# TOX2 (TOX high mobility group box family member 2), Homo sapiens [Q96NM4]

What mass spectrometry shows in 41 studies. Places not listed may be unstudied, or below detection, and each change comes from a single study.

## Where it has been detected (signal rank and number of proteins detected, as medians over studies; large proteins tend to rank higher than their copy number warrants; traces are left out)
SEM cells | #2700 of 8100 (1 study)
thymus | #2000 of 3100 (1 study)
SNU-387 cells | #3100 of 6300 (2 studies, 1800 to 4400)
Ewing sarcoma cells | #3300 of 7300 (1 study)
liver endothelial cells | #4000 of 8400 (1 study)
MM.1S cells | #3900 of 7000 (3 studies, 3800 to 5500)
NCI-H2030 cells | #4400 of 7900 (1 study)
OPM-2 cells | #4500 of 8100 (1 study)
LM2 cells | #4200 of 7100 (1 study)
kidney endothelial cells | #5000 of 8500 (1 study)
brain endothelial cells | #5100 of 8500 (1 study)
RC-K8 cells | #4900 of 7800 (1 study)
NCI-H929 cells | #5200 of 8500 (1 study)
aortic endothelial cells | #5200 of 8600 (1 study)
PANC-1 cells | #5300 of 8600 (1 study)
lung endothelial cells | #5500 of 8500 (1 study)
cardiac endothelial cells | #5400 of 8400 (1 study)
MAST109 cells | #5600 of 8700 (1 study)

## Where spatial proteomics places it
nucleus | NCI-H1975 cells

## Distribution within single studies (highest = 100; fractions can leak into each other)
MDA-MB-157 cells 100, HCC38 cells 70, BT-20 cells 45, SUM149PT cells 32, down to T47D cells 17
MDA-MB-231 cells 100, HCC1937 cells 85, SUM185PE cells 73, BT-549 cells 49, down to MDA-MB-453 cells 24
COG-LL-317 cells 100, MOLT-17 cells 66, Kasumi-10 cells 50, HPB-ALL cells 46, down to Kasumi-9 cells 3

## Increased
primary B cells isolated from human peripheral blood and cultured | EBV infection (7 days) vs uninfected | 3.3-fold (n=3)
primary B cells isolated from human peripheral blood and cultured | EBV infection (14 days) vs uninfected | 5.9-fold (n=3)
primary B cells isolated from human peripheral blood and cultured | EBV infection (28 days) vs uninfected | 6.7-fold (n=3)
human IMR90 lung fibroblasts | replicative senescence vs proliferative cells | 1.6-fold (n=4)
human KOLF2.1J iPSCs differentiated into neurons in culture | day 3 of neuronal differentiation vs undifferentiated iPSCs | quantified only in day 3 (n=5)
human P12-ICHIKAWA T-cell acute lymphoblastic leukemia cells | triciribine (24 h) vs DMSO (24 h) | 1.4-fold (n=4)
human PC-3 prostate cancer cells | β-boswellic acid (50 µM, 48 h) vs untreated | 1.8-fold (n=3)
human SH-SY5Y neuroblastoma cells | retinoic acid then retinoic acid plus TPA in 10% FBS for 6 days vs undifferentiated | quantified only in high RA/TPA d6 (n=3)
human SH-SY5Y neuroblastoma cells | differentiation for 10 days vs undifferentiated, wild type | 3.2-fold (n=3)

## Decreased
human A375 melanoma cells | vemurafenib (24 h) vs untreated | 1.6-fold (n=3)
human A431 epidermoid carcinoma cells | gefitinib (24 h) vs untreated, both with control siRNA | 1.6-fold (n=3)
human A431 epidermoid carcinoma cells | gefitinib (48 h) vs untreated, both with control siRNA | 1.7-fold (n=3)
human HEK cells with inducible His-tagged AFG3L2 | doxycycline-induced AFG3L2 E408Q vs uninduced (DMSO) | 1.5-fold (n=5)
human HEK293T cells | MG132 vs DMSO in cysteine-free medium | 1.5-fold (n=4)
human HFFF-TERT fibroblasts | vaccinia virus 12 h vs 18 h mock | 1.6-fold (n=3)
human HT-1080 cells | NCGC-6782 (1 µM, 24 h) vs DMSO | 3.2-fold (n=4)
human LX2 hepatic stellate cells | TGFb vs serum-free medium alone | 1.9-fold (n=3)
human MDA-MB-231 breast cancer cells | palbociclib (7 days) vs DMSO, serum-free medium for the last 24 h | 2.2-fold (n=3)
human MM.1S multiple myeloma cells | E14 (1 µM, 18 h) vs DMSO | 1.8-fold (n=4)
human OCI-Ly18 diffuse large B cell lymphoma cells | DOT1L inhibitor plus EZH2 inhibitor vs DMSO | 1.6-fold (n=4)
human PANC-1 pancreatic cancer cells | RMC-7977 (168 h) vs DMSO | 1.6-fold (n=3)
human RC-K8 lymphoma cell clones | ZNF217 knockout vs wild type | 2.1-fold (n=4)

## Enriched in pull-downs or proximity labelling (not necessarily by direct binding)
streptavidin pull-downs from human U2OS cell lines stably expressing TurboID constructs | TurboID-PML 3MAS mutant vs TurboID alone | 2.2-fold (n=3)
streptavidin pull-downs from human U2OS cell lines stably expressing TurboID constructs | TurboID-PML wild type vs TurboID alone, both with arsenic trioxide | 2.3-fold (n=3)

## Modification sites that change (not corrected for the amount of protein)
S199 and/or S201 phosphorylation (Q96NM4): human RPE-1 retinal pigment epithelial cells | kinase-dead DYRK1A(K188R)-SFB vs wild-type DYRK1A-SFB overexpression | 1.4-fold lower (n=4)
S201 phosphorylation (Q96NM4): human DLD-1 cells | 10% serum (10 min) vs untreated | 2.9-fold lower (n=4)
S303 phosphorylation (Q96NM4): human PANC-1 pancreatic carcinoma cells | vvDD-IL2 vaccinia virus infection vs mock | 1.7-fold lower (n=4)
S312 phosphorylation (Q96NM4): human retinal pigment epithelial cells | USP7 inhibitor (2 h) vs untreated | 2-fold lower (n=3)
S312 phosphorylation (Q96NM4): human retinal pigment epithelial cells | USP7 inhibitor (4 h) vs untreated | 2.2-fold lower (n=2)